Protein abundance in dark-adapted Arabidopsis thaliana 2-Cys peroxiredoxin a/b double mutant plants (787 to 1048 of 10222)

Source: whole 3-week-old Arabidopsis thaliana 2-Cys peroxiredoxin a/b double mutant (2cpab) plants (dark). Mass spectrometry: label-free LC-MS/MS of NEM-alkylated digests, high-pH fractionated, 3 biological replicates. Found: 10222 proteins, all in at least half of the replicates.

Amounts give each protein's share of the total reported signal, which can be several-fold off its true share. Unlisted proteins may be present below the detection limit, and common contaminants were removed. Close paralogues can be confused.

787. Linoleate 9S-lipoxygenase 1 (LOX1)  0.022%
788. Small ribosomal subunit protein uS11z (RPS14A)  0.022%
789. Protein RETICULATA-RELATED 4, chloroplastic (RER4)  0.022%
790. Aspartate--tRNA ligase, chloroplastic/mitochondrial (At4g33760)  0.022%
791. Citrate synthase 4, mitochondrial (CSY4)  0.022%
792. At1g17100 (HBP1)  0.021%
793. Peptidyl-prolyl cis-trans isomerase CYP18-3 (CYP18-3)  0.021%
794. Eukaryotic translation initiation factor 5B (At1g76810)  0.021%
795. P-loop containing nucleoside triphosphate hydrolases superfamily protein (MEE13.8)  0.021%
796. Binding partner of ACD11 1 (BPA1)  0.021%
797. Methylesterase (ACL)  0.021%
798. Large ribosomal subunit protein eL15y (RPL15B)  0.021%
799. U2 small nuclear ribonucleoprotein A' (U2A')  0.021%
800. Tubulin alpha-5 chain (TUBA5)  0.021%
801. Beta-D-xylosidase 4 (BXL4)  0.021%
802. Organelle RRM domain-containing protein 6, chloroplastic (ORRM6)  0.021%
803. Transmembrane protein (KRATOS)  0.021%
804. Nascent polypeptide-associated complex subunit alpha-like protein 2 (At3g49470)  0.021%
805. Nuclear transport factor 2A (NTF2A)  0.021%
806. Probable lactoylglutathione lyase, chloroplastic (At1g67280)  0.021%
807. Pyrophosphate-energized vacuolar membrane proton pump 1 (AVP1)  0.021%
808. Uncharacterized protein At4g13200, chloroplastic (At4g13200)  0.021%
809. transaldolase (TRA2)  0.021%
810. AT4g37660/F19F18_150 (At4g37660)  0.021%
811. Fructose-bisphosphate aldolase 6, cytosolic (FBA6)  0.021%
812. Nitrogen regulatory protein P-II homolog (GLB1)  0.021%
813. Mitochondrial pyruvate carrier 1 (MPC1)  0.021%
814. Chaperone protein dnaJ 2 (ATJ2)  0.021%
815. Large ribosomal subunit protein bL32c (rpl32)  0.021%
816. AT1g18060/T10F20.23 (FBN-LIKE)  0.021%
817. ATP-dependent Clp protease proteolytic subunit-related protein 1, chloroplastic (CLPR1)  0.021%
818. Protein LHCP TRANSLOCATION DEFECT (LTD)  0.021%
819. HAD-superfamily hydrolase, subfamily IG, 5'-nucleotidase (At5g48960)  0.021%
820. Pectin acetylesterase (PAE7)  0.021%
821. Dihydrolipoyllysine-residue acetyltransferase component 4 of pyruvate dehydrogenase complex, chloroplastic (LTA2)  0.021%
822. Actin depolymerizing factor 3 (ADF3)  0.02%
823. Bifunctional monothiol glutaredoxin-S16, chloroplastic (GRXS16)  0.02%
824. aspartate-semialdehyde dehydrogenase (At1g14810)  0.02%
825. Phosphatidylinositol 3-and 4-kinase family protein with FAT domain-containing protein (At2g17930)  0.02%
826. protein SLOW GREEN 1, chloroplastic (SG1)  0.02%
827. Chaperonin 60 subunit beta 4, chloroplastic (CPN60B4)  0.02%
828. Glutamyl-tRNA reductase 2, chloroplastic (HEMA2)  0.02%
829. ATP-dependent Clp protease proteolytic subunit 3, chloroplastic (CLPP3)  0.02%
830. Clathrin light chain 2 (CLC2)  0.02%
831. Dihydrolipoyl dehydrogenase 1, mitochondrial (LPD1)  0.02%
832. Aldose 1-epimerase (T23J7.130)  0.02%
833. Probable calcium-binding protein CML13 (CML13)  0.02%
834. Alba DNA/RNA-binding protein (At1g20220)  0.02%
835. Thiohydroximate-O-sulfate sulfur/sulfate-lyase (nitrile-forming) NSP2 (NSP2)  0.02%
836. 3-oxoacyl-[acyl-carrier-protein] reductase, chloroplastic (At1g24360)  0.02%
837. Polyadenylate-binding protein 2 (PAB2)  0.02%
838. Glutamate--cysteine ligase, chloroplastic (GSH1)  0.02%
839. glucose-6-phosphate 1-epimerase (At5g66530)  0.02%
840. DEK domain-containing chromatin-associated protein 3 (DEK3)  0.02%
841. AT4g29480/F17A13_300 (At4g29480)  0.02%
842. Rho termination factor (RHON1)  0.02%
843. BIIDXI-like protein At5g11420 (At5g11420)  0.02%
844. Alpha-soluble NSF attachment protein 2 (ASNAP2)  0.02%
845. Signal recognition particle subunit SRP54, chloroplastic (FFC)  0.02%
846. Fumarate hydratase 1, mitochondrial (FUM1)  0.02%
847. Glutamate-1-semialdehyde 2,1-aminomutase 1, chloroplastic (GSA1)  0.02%
848. At2g27330 (At2g27330)  0.02%
849. Cysteine-rich receptor-like protein kinase 2 (CRK2)  0.02%
850. NEDD8-activating enzyme E1 regulatory subunit AXR1 (AXR1)  0.02%
851. Pyruvate dehydrogenase E1 component subunit beta-1, mitochondrial (PDH2)  0.02%
852. Cysteine proteinase inhibitor 6 (CYS6)  0.02%
853. Thioredoxin X, chloroplastic (ATHX)  0.02%
854. Tetrapyrrole-binding protein, chloroplastic (GUN4)  0.02%
855. Nucleolar protein 56 (NOP56)  0.02%
856. Ankyrin repeat domain-containing protein 2B (AKR2B)  0.02%
857. Peptidyl-prolyl cis-trans isomerase CYP20-1 (CYP20-1)  0.02%
858. Myosin-14 (XI-H)  0.02%
859. Aspartic proteinase A1 (APA1)  0.02%
860. EP1-like glycoprotein 1 (At1g78820)  0.02%
861. 3-ketoacyl-CoA thiolase 2, peroxisomal (PED1)  0.02%
862. Large ribosomal subunit protein uL22z (RPL17A)  0.02%
863. Metacaspase-4 (AMC4)  0.02%
864. Red chlorophyll catabolite reductase, chloroplastic (RCCR)  0.02%
865. Protein BRASSINOSTEROID INSENSITIVE 1 (BRI1)  0.02%
866. Glycerophosphodiester phosphodiesterase GDPDL3 (GDPDL3)  0.02%
867. Phosphoserine aminotransferase 2, chloroplastic (PSAT2)  0.02%
868. Chorismate synthase, chloroplastic (EMB1144)  0.02%
869. Signal recognition particle subunit SRP68 (AT5G61970)  0.02%
870. Small nuclear ribonucleoprotein-associated protein (MFC16.18)  0.02%
871. Mitogen-activated protein kinase kinase kinase 1 (MEKK1)  0.02%
872. Ribosomal RNA small subunit methyltransferase J (MAH20.10)  0.02%
873. Probable NADH dehydrogenase [ubiquinone] 1 alpha subcomplex subunit 12 (At3g03100)  0.02%
874. HAT transposon superfamily (DL3551W)  0.02%
875. AT3G48140 protein (T24C20_20)  0.019%
876. Pectinesterase/pectinesterase inhibitor 3 (PME3)  0.019%
877. Proton pump-interactor 1 (PPI1)  0.019%
878. Clathrin light chain 1 (At2g20760)  0.019%
879. Myosin XI-C (XIC)  0.019%
880. Stress-response A/B barrel domain-containing protein At5g22580 (At5g22580)  0.019%
881. CBBY-like protein (CBBY)  0.019%
882. Protein NLP4 (NLP4)  0.019%
883. Probable cinnamyl alcohol dehydrogenase 9 (CAD9)  0.019%
884. Signal recognition particle 43 kDa protein, chloroplastic (CAO)  0.019%
885. Zinc finger/BTB domain protein (At1g33810/F14M2_5)  0.019%
886. Peptidyl-prolyl cis-trans isomerase FKBP12 (FKBP12)  0.019%
887. 26S proteasome non-ATPase regulatory subunit 8 homolog A (RPN12A)  0.019%
888. Proteasome subunit beta type-1 (PBF1)  0.019%
889. Dehydrin ERD14 (ERD14)  0.019%
890. Chaperone protein dnaJ 3 (ATJ3)  0.019%
891. UTP--glucose-1-phosphate uridylyltransferase 2 (UGP2)  0.019%
892. GDSL esterase/lipase At4g28780 (At4g28780)  0.019%
893. Thioredoxin-like protein CDSP32, chloroplastic (CDSP32)  0.019%
894. Monodehydroascorbate reductase, chloroplastic/mitochondrial (MDAR5)  0.019%
895. Alanine aminotransferase 1, mitochondrial (ALAAT1)  0.019%
896. Translation initiation factor IF3-2, chloroplastic (IF3-2)  0.019%
897. Arginase 2, chloroplastic/mitochondrial (ARGAH2)  0.019%
898. Acid beta-fructofuranosidase 4, vacuolar (BFRUCT4)  0.019%
899. 24-methylenesterol C-methyltransferase 2 (SMT2)  0.019%
900. Small ribosomal subunit protein uS10y (RPS20B)  0.019%
901. Photosynthetic NDH subunit of lumenal location 1, chloroplastic (PNSL1)  0.019%
902. High mobility group B protein 3 (HMGB3)  0.019%
903. Germin-like protein subfamily 2 member 1 (GLP4)  0.019%
904. Magnesium-protoporphyrin IX methyltransferase (CHLM)  0.019%
905. ATP synthase protein MI25 (ATP4)  0.019%
906. 26S proteasome regulatory subunit 7 homolog A (RPT1A)  0.019%
907. Aquaporin PIP2-1 (PIP2-1)  0.019%
908. DEAD-box ATP-dependent RNA helicase 26 (RH26)  0.019%
909. Ferritin-4, chloroplastic (FER4)  0.019%
910. Argininosuccinate synthase, chloroplastic (At4g24830)  0.019%
911. Ferredoxin--NADP reductase, leaf isozyme 2, chloroplastic (LFNR2)  0.019%
912. Heat shock protein 60-2 (HSP60-2)  0.019%
913. transaldolase (At1g12230)  0.019%
914. 1-deoxy-D-xylulose 5-phosphate reductoisomerase, chloroplastic (DXR)  0.019%
915. Eukaryotic translation initiation factor isoform 4G-1 (EIF(ISO)4G1)  0.019%
916. DNA ligase 1 (LIG1)  0.019%
917. Furry (F13G24.260)  0.019%
918. Eukaryotic translation initiation factor 4B3 (EIF4B3)  0.019%
919. Importin subunit alpha-2 (IMPA2)  0.019%
920. Protein CURVATURE THYLAKOID 1A, chloroplastic (CURT1A)  0.019%
921. NADH-cytochrome b5 reductase-like protein (CBR2)  0.019%
922. Probable inactive shikimate kinase like 1, chloroplastic (SKL1)  0.019%
923. Probable phosphoglucomutase, cytoplasmic 1 (At1g23190)  0.018%
924. Probable methyltransferase PMT24 (At1g29470)  0.018%
925. Small ribosomal subunit protein uS8x (RPS15AD)  0.018%
926. Large ribosomal subunit protein uL11y (RPL12B)  0.018%
927. 26S proteasome non-ATPase regulatory subunit 14 homolog (RPN11)  0.018%
928. AT1G70770 protein (F15H11.2)  0.018%
929. Fructose-bisphosphate aldolase 3, chloroplastic (FBA3)  0.018%
930. Polyadenylate-binding protein RBP45C (RBP45C)  0.018%
931. Marneral synthase (MRN1)  0.018%
932. Anthranilate synthase alpha subunit 1, chloroplastic (ASA1)  0.018%
933. Small ribosomal subunit protein uS10z/uS10x (RPS20A)  0.018%
934. FAD/NAD(P)-binding oxidoreductase family protein (PDE327)  0.018%
935. Alpha/beta-Hydrolases superfamily protein (MDB19.5)  0.018%
936. Peroxisomal and mitochondrial division factor 2 (PMD2)  0.018%
937. Chaperonin CPN60, mitochondrial (CPN60)  0.018%
938. Beta-glucosidase 44 (BGLU44)  0.018%
939. Putative acetyl-CoA carboxylase biotin-containing subunit (At3g15690)  0.018%
940. Probable peroxygenase 3 (PXG3)  0.018%
941. Small ribosomal subunit protein uS3y (RPS3B)  0.018%
942. Lectin-like protein (LLP)  0.018%
943. Plastid transcriptionally active 18 (At2g32650)  0.018%
944. D-3-phosphoglycerate dehydrogenase 1, chloroplastic (PGDH1)  0.018%
945. Sterol 3-beta-glucosyltransferase UGT80A2 (UGT80A2)  0.018%
946. Glutamate--tRNA ligase, chloroplastic/mitochondrial (OVA3)  0.018%
947. At4g34412 (At4g34412)  0.018%
948. Ankyrin repeat family protein (At3g04140)  0.018%
949. Probable inactive receptor kinase At2g26730 (At2g26730)  0.018%
950. Xyloglucan endotransglucosylase/hydrolase protein 4 (XTH4)  0.018%
951. Glucose-6-phosphate/phosphate translocator-like protein (APE2)  0.018%
952. Polyadenylate-binding protein 8 (PAB8)  0.018%
953. AT2G24420 protein (At2g24420)  0.018%
954. Trigger factor-like protein TIG, Chloroplastic (TIG)  0.018%
955. ATPase GET3B (GET3B)  0.018%
956. Protein mago nashi homolog (MAGO)  0.018%
957. Histidine--tRNA ligase, cytoplasmic (At3g02760)  0.018%
958. Glycine-rich RNA-binding protein RZ1A (RZ1A)  0.018%
959. GDSL esterase/lipase APG (APG)  0.018%
960. LL-diaminopimelate aminotransferase, chloroplastic (DAP)  0.018%
961. AAA-type ATPase family protein (At5g16930)  0.018%
962. GEM-like protein 1 (FIP1)  0.017%
963. 40S ribosomal protein S25 (At2g21580)  0.017%
964. Pectinesterase (PMEPCRA)  0.017%
965. Non-specific lipid transfer protein GPI-anchored 1 (LTPG1)  0.017%
966. Cysteine proteinase inhibitor 4 (CYS4)  0.017%
967. Protein disulfide isomerase-like 1-2 (PDIL1-2)  0.017%
968. Probable plastid-lipid-associated protein 1, chloroplastic (PAP1)  0.017%
969. ACT domain-containing protein ACR12 (ACR12)  0.017%
970. Biotin carboxylase, chloroplastic (CAC2)  0.017%
971. ATP-dependent Clp protease proteolytic subunit 2, mitochondrial (CLPP2)  0.017%
972. Protein translocase subunit SECA1, chloroplastic (SECA1)  0.017%
973. Polygalacturonase inhibitor 2 (PGIP2)  0.017%
974. Phosphoenolpyruvate carboxylase 4 (PPC4)  0.017%
975. Proteasome subunit alpha type-6-A (PAA1)  0.017%
976. Spermidine synthase 1 (SPDSYN1)  0.017%
977. Large ribosomal subunit protein eL20x (RPL18AC)  0.017%
978. Calcium-dependent mitochondrial ATP-magnesium/phosphate carrier protein 1 (APC1)  0.017%
979. Thioredoxin F2, chloroplastic (At5g16400)  0.017%
980. Multiple organellar RNA editing factor 2, chloroplastic (MORF2)  0.017%
981. NAD-dependent malic enzyme 2, mitochondrial (NAD-ME2)  0.017%
982. Probable alpha-mannosidase At5g13980 (At5g13980)  0.017%
983. Beta-galactosidase 9 (BGAL9)  0.017%
984. Ubiquitin-fold modifier 1 (At1g77710)  0.017%
985. Pyruvate, phosphate dikinase regulatory protein 1, chloroplastic (RP1)  0.017%
986. THO complex subunit 4A (ALY1)  0.017%
987. UMP-CMP kinase 3 (UMK3)  0.017%
988. Cold shock domain-containing protein 4 (CSP4)  0.017%
989. ATP-dependent zinc metalloprotease FTSH 5, chloroplastic (FTSH5)  0.017%
990. AT3G11930 protein (At3g11930)  0.017%
991. Protein AIG2 A (AIG2A)  0.017%
992. Protein TIC 214 (TIC214)  0.017%
993. Phospho-2-dehydro-3-deoxyheptonate aldolase 2, chloroplastic (DHS2)  0.017%
994. Large ribosomal subunit protein eL24z (RPL24A)  0.017%
995. N-acyl-aliphatic-L-amino acid amidohydrolase (AQI)  0.017%
996. Lactoylglutathione lyase GLX1 (GLX1)  0.017%
997. Dihydrolipoyllysine-residue acetyltransferase component 5 of pyruvate dehydrogenase complex, chloroplastic (EMB3003)  0.017%
998. Rubisco methyltransferase family protein (At5g14260)  0.017%
999. Protein ASPARTIC PROTEASE IN GUARD CELL 1 (ASPG1)  0.017%
1000. NADH dehydrogenase [ubiquinone] 1 beta subcomplex subunit 9 (CIB22)  0.017%
1001. Dihydrolipoyllysine-residue acetyltransferase component 2 of pyruvate dehydrogenase complex, mitochondrial (At3g13930)  0.017%
1002. Eukaryotic translation initiation factor 3 subunit M (F14P3.15)  0.017%
1003. NADH dehydrogenase [ubiquinone] iron-sulfur protein 2 (NAD7)  0.017%
1004. Small ribosomal subunit protein uS15z (RPS13A)  0.017%
1005. Serine/arginine-rich-splicing factor SR34 (SR34)  0.017%
1006. UPF0496 protein At3g28290 (At3g28290)  0.017%
1007. Histone deacetylase HDT3 (HDT3)  0.016%
1008. Mitochondrial import receptor subunit TOM9-2 (TOM9-2)  0.016%
1009. Small ribosomal subunit protein eS21y (RPS21C)  0.016%
1010. Photosystem I assembly factor PSA3, chloroplastic (PSA3)  0.016%
1011. NAD(P)H-quinone oxidoreductase subunit O, chloroplastic (ndhO)  0.016%
1012. Alba DNA/RNA-binding protein (AT1G29250)  0.016%
1013. Serine--tRNA ligase, cytoplasmic (At5g27470)  0.016%
1014. Glutamine synthetase cytosolic isozyme 1-2 (GLN1-2)  0.016%
1015. Disease resistance protein (TIR-NBS-LRR class) family (DL3225C)  0.016%
1016. AT4g39960/T5J17_130 (DJA5)  0.016%
1017. Reticulon-like protein B3 (RTNLB3)  0.016%
1018. Mitochondrial outer membrane protein porin 1 (VDAC1)  0.016%
1019. proline--tRNA ligase (PRORS-CYT)  0.016%
1020. Aspartate aminotransferase, cytoplasmic isozyme 1 (ASP2)  0.016%
1021. Gamma carbonic anhydrase 2, mitochondrial (GAMMACA2)  0.016%
1022. Indole-3-acetaldehyde oxidase (AAO2)  0.016%
1023. Ribosomal L29 family protein (At5g02610)  0.016%
1024. ABC transporter G family member 36 (ABCG36)  0.016%
1025. Eukaryotic translation initiation factor 3 subunit I (TIF3I1)  0.016%
1026. AIG2-like protein B (AIG2LB)  0.016%
1027. Expressed protein (At2g36145)  0.016%
1028. Transcriptional regulator ATRX (At3g52240/T25B15_10)  0.016%
1029. Pyruvate dehydrogenase E1 component subunit alpha-3, chloroplastic (PDH-E1 ALPHA)  0.016%
1030. SOUL heme-binding family protein (SOUL-1)  0.016%
1031. Phosphoglycerate mutase family protein (MEF14)  0.016%
1032. AT-rich interactive domain-containing protein 3 (ARID3)  0.016%
1033. Aldehyde dehydrogenase family 2 member B4, mitochondrial (ALDH2B4)  0.016%
1034. Metallo-beta-lactamase family protein (AT4G33540)  0.016%
1035. At1g51540 (At1g51540)  0.016%
1036. DEK domain-containing chromatin-associated protein 4 (DEK4)  0.016%
1037. Probable enoyl-CoA hydratase 2, mitochondrial (At4g16800)  0.016%
1038. F14L17.7 protein (At1g14310)  0.016%
1039. Peptide deformylase 1B, chloroplastic/mitochondrial (PDF1B)  0.016%
1040. Jacalin-related lectin 35 (JAL35)  0.016%
1041. Anthranilate phosphoribosyltransferase (AT1G70570)  0.016%
1042. Fasciclin-like arabinogalactan protein 8 (FLA8)  0.016%
1043. Putative RNA-binding protein (At2g33410)  0.016%
1044. Thioredoxin-like protein CITRX, chloroplastic (CITRX)  0.016%
1045. N-acetyl-gamma-glutamyl-phosphate reductase (At2g19940)  0.016%
1046. Tryptophan synthase beta chain 1, chloroplastic (TSB1)  0.016%
1047. SNF1-related protein kinase catalytic subunit alpha KIN10 (KIN10)  0.016%
1048. Probable ribosome-binding factor A, chloroplastic (At4g34730)  0.016%